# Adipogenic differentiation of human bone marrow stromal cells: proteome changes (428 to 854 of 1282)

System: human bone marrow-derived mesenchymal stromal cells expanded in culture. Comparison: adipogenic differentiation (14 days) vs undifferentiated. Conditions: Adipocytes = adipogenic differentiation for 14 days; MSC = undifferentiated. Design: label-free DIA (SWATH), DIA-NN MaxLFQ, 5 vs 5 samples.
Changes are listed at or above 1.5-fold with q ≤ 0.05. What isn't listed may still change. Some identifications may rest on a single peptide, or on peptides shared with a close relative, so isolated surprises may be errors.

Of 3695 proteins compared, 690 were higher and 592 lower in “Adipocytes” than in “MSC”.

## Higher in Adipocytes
gene,factor
TEX264,3x
SLC25A1,3x
COL6A1,3x
SLC25A11,2.9x
MCEE,2.9x
MRPL2,2.9x
ATP5MK,2.9x
COQ5,2.9x
PIGS,2.9x
ABCB10,2.9x
APOL2,2.9x
PTPRG,2.9x
ALDH4A1,2.9x
NDUFB10,2.9x
RNF170,2.9x
NDUFAF2,2.9x
MICOS13,2.8x
ATAD1,2.8x
OPA1,2.8x
UQCC1,2.8x
TMTC3,2.8x
MRPL16,2.8x
NDUFA3,2.8x
UQCRQ,2.8x
MRPL22,2.8x
PGAM5,2.8x
GALNT2,2.8x
MCCC2,2.8x
SLC25A20,2.8x
NNT,2.8x
PHB2,2.8x
VDAC1,2.8x
RPL19,2.8x
TMEM165,2.8x
SDHD,2.8x
SIL1,2.8x
TIMM22,2.8x
NDUFA5,2.8x
FUNDC2,2.7x
NDUFB11,2.7x
PDPR,2.7x
ITGA5,2.7x
APMAP,2.7x
SCO2,2.7x
OXA1L,2.7x
NDUFV1,2.7x
EMILIN1,2.7x
B4GAT1,2.7x
HSD17B12,2.7x
SLC25A22,2.7x
TMX2,2.7x
TAPBP,2.7x
NDUFA8,2.7x
HTRA1,2.7x
PUS1,2.7x
TM9SF1,2.7x
MRPS14,2.7x
COL6A2,2.7x
NDUFB1,2.7x
ABCD3,2.6x
NT5DC2,2.6x
PLIN2,2.6x
PIGT,2.6x
MRAS,2.6x
PGRMC1,2.6x
AGK,2.6x
ABHD16A,2.6x
ACAD8,2.6x
VDAC3,2.6x
OSTC,2.6x
H6PD,2.6x
UQCRC2,2.6x
MRPS31,2.6x
COX6C,2.6x
MFGE8,2.6x
NDUFS8,2.6x
NDUFS3,2.6x
TOMM40,2.6x
GSTK1,2.6x
ECE1,2.6x
ATP2C1,2.6x
TOMM20,2.6x
NDUFA4,2.6x
MGST3,2.6x
GPD2,2.6x
SDHC,2.6x
CISD1,2.6x
NDUFB3,2.6x
PHB1,2.6x
RDH11,2.6x
NT5DC3,2.6x
CRELD1,2.6x
ANO10,2.6x
NDUFS7,2.6x
GPC6,2.5x
MLEC,2.5x
MRPS6,2.5x
TMEM230,2.5x
MARCHF5,2.5x
MTX1,2.5x
NDUFA2,2.5x
COX7A1,2.5x
TMEM11,2.5x
MRPL43,2.5x
GET1,2.5x
SEL1L,2.5x
CAPN5,2.5x
ARMC1,2.5x
MRPL50,2.5x
JAGN1,2.5x
IDH3G,2.5x
IKBIP,2.5x
HADHA,2.5x
UQCR10,2.5x
NEXN,2.5x
PTCD3,2.5x
AGPS,2.5x
ETFDH,2.5x
HADH,2.5x
ALG6,2.5x
TSFM,2.5x
CPOX,2.5x
SDF2,2.5x
ATAD3A,2.5x
SLC25A5,2.5x
LACTB,2.5x
SLC25A6,2.5x
MRPS21,2.5x
TLN2,2.5x
MT-ATP8,2.4x
COX7A2,2.4x
BCAP29,2.4x
NDUFS1,2.4x
NDUFB9,2.4x
NDUFB6,2.4x
NDUFS5,2.4x
ATP5ME,2.4x
MRPS35,2.4x
MRPS7,2.4x
MYO1D,2.4x
TRMT10C,2.4x
HADHB,2.4x
DARS2,2.4x
NRP1,2.4x
NDUFS2,2.4x
NDUFS4,2.4x
UFSP2,2.4x
ERLEC1,2.4x
MRPS27,2.4x
SUCLG2,2.4x
VKORC1L1,2.4x
SLC25A24,2.4x
NDUFA6,2.4x
MT-CYB,2.4x
LSS,2.4x
MRPS22,2.4x
HSD17B4,2.4x
COX7C,2.4x
NDUFB4,2.4x
TIMM13,2.4x
IDH3B,2.4x
PNPLA6,2.4x
SLC25A10,2.4x
ATP13A1,2.4x
NDUFA11,2.4x
QPCTL,2.3x
FBN1,2.3x
TOMM22,2.3x
NDUFA13,2.3x
KDSR,2.3x
SAMM50,2.3x
POSTN,2.3x
VWA8,2.3x
SMIM20,2.3x
ATP5MF,2.3x
POR,2.3x
OS9,2.3x
MMAA,2.3x
ABCB6,2.3x
RAB2A,2.3x
DNAJC11,2.3x
BPNT2,2.3x
PCYOX1L,2.3x
MAGT1,2.3x
PTGES2,2.3x
BCKDHA,2.3x
RER1,2.3x
TMEM167A,2.3x
MT-ATP6,2.3x
SCARB2,2.3x
BCAP31,2.3x
GHDC,2.3x
DHRS7,2.3x
TMCO1,2.3x
ALDH1L1,2.3x
RAB31,2.3x
ATP5MG,2.3x
ICMT,2.3x
DNAJA3,2.3x
YARS2,2.3x
ERLIN2,2.3x
RMDN3,2.3x
MRPS11,2.2x
NUBPL,2.2x
ATP1B3,2.2x
GADD45GIP1,2.2x
TOMM70,2.2x
UQCRB,2.2x
RHOT1,2.2x
PRKCA,2.2x
MMGT1,2.2x
MFN2,2.2x
SLC27A1,2.2x

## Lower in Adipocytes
gene_name,factor
CERCAM,2.7x
SMAP2,2.7x
KPNA6,2.7x
RNH1,2.7x
PARP4,2.7x
SNX12,2.7x
CHMP3,2.7x
TGFB1I1,2.7x
EIF5,2.7x
ITGA2,2.7x
GMPS,2.7x
PDLIM7,2.7x
EEA1,2.7x
TPM3,2.7x
ALDOA,2.7x
PKM,2.7x
HOOK3,2.7x
TUBG1,2.7x
TPM1,2.7x
PAK2,2.7x
XPNPEP1,2.7x
PSME1,2.7x
CHMP1A,2.6x
TPT1,2.6x
USP14,2.6x
PPFIBP1,2.6x
SLC3A2,2.6x
NAGK,2.6x
TRIOBP,2.6x
OXSR1,2.6x
NT5C2,2.6x
GDI1,2.6x
GLRX3,2.6x
CCDC6,2.6x
GPR176,2.6x
UGDH,2.6x
CNN3,2.6x
TBCB,2.6x
TAX1BP3,2.6x
PVR,2.6x
SART1,2.6x
GSPT1,2.6x
RANBP1,2.6x
TAGLN2,2.6x
GOT1,2.6x
PKLR,2.6x
SUGT1,2.6x
GNG5,2.6x
TUBB,2.6x
TXNL1,2.6x
UBQLN2,2.6x
ADSS2,2.6x
CCDC80,2.5x
SPAG9,2.5x
SNX4,2.5x
TPD52L2,2.5x
UACA,2.5x
PSMD9,2.5x
EML4,2.5x
SEPTIN10,2.5x
PPP1R7,2.5x
MCTS1,2.5x
COPS8,2.5x
PNP,2.5x
YBX3,2.5x
SRSF2,2.5x
MYO1B,2.5x
DAZAP1,2.5x
ADPRS,2.5x
MAPRE1,2.5x
EIF4H,2.5x
PSIP1,2.5x
PLBD2,2.5x
TES,2.5x
CSRP2,2.5x
PRMT1,2.5x
LMO7,2.4x
STK24,2.4x
CIRBP,2.4x
GPNMB,2.4x
PSMB3,2.4x
PSMA5,2.4x
MAP1S,2.4x
SEPTIN2,2.4x
ARPC5,2.4x
USP5,2.4x
CRKL,2.4x
CAP1,2.4x
PTPA,2.4x
ROCK1,2.4x
EWSR1,2.4x
COPS5,2.4x
SNX1,2.4x
ITGA11,2.4x
PDXK,2.4x
CD2AP,2.4x
DCTN3,2.4x
DNAJC8,2.4x
PSME2,2.4x
QKI,2.4x
PPL,2.4x
LIMA1,2.4x
MAT2A,2.4x
STING1,2.4x
RPA2,2.4x
SCRN1,2.3x
SEPTIN9,2.3x
TRIM23,2.3x
VAT1,2.3x
TMOD3,2.3x
EMP3,2.3x
CASP3,2.3x
CFL2,2.3x
PAWR,2.3x
EEF1E1,2.3x
EIF4G3,2.3x
PTGIS,2.3x
DCTN2,2.3x
CLTB,2.3x
TUBB3,2.3x
MAT2B,2.3x
ARFIP1,2.3x
SWAP70,2.3x
RIC8A,2.3x
DYNC1LI2,2.3x
DST,2.3x
BAG3,2.3x
GYG1,2.3x
TUBA4B,2.3x
EIF2A,2.3x
BLVRB,2.3x
PFN1,2.3x
PDCD10,2.3x
DYNC1I2,2.3x
MYL6,2.2x
IMPDH2,2.2x
CORO2B,2.2x
YWHAE,2.2x
TCERG1,2.2x
CAPNS1,2.2x
VTA1,2.2x
DNAJA1,2.2x
PACSIN2,2.2x
ARHGDIA,2.2x
NUDT21,2.2x
TUBB6,2.2x
CLIC1,2.2x
FLNB,2.2x
RAP1GDS1,2.2x
AHCYL1,2.2x
PFKL,2.2x
PALLD,2.2x
OGT,2.2x
WNK1,2.2x
ACTR1A,2.2x
EPB41L2,2.2x
CSDE1,2.2x
HPRT1,2.1x
CRK,2.1x
PDLIM5,2.1x
ARIH1,2.1x
SEPTIN11,2.1x
GAPDH,2.1x
UAP1,2.1x
EPRS1,2.1x
GPI,2.1x
NARS1,2.1x
MAPK1,2.1x
HSPA4,2.1x
CLINT1,2.1x
STAT2,2.1x
CDC37,2.1x
KRT8,2.1x
TSN,2.1x
NAE1,2.1x
ADRM1,2.1x
YWHAQ,2.1x
RAD23A,2.1x
GSS,2.1x
LSM12,2.1x
YWHAZ,2.1x
AFG2A,2.1x
RAB32,2.1x
FAM98B,2.1x
CTSB,2.1x
MON1A,2.1x
SH3GLB1,2.1x
ARF6,2.1x
MAN2B2,2.1x
DENR,2.1x
MTHFD1L,2.1x
SEPTIN7,2.1x
PGM3,2.1x
LSM4,2.1x
PEPD,2.1x
MYG1,2.1x
EIF4G2,2.1x
IAH1,2.1x
DBN1,2.1x
IPO7,2.1x
HNRNPA0,2.1x
CAPN2,2.1x
NECAP2,2.1x
CFL1,2.1x
MYO1E,2.1x
UBE2Z,2.1x
PALM2AKAP2,2.1x
TWF1,2.1x
IST1,2.1x
ERC1,2.1x
SKP1,2.1x
PSMA7,2.1x
NACA,2.1x
CALD1,2x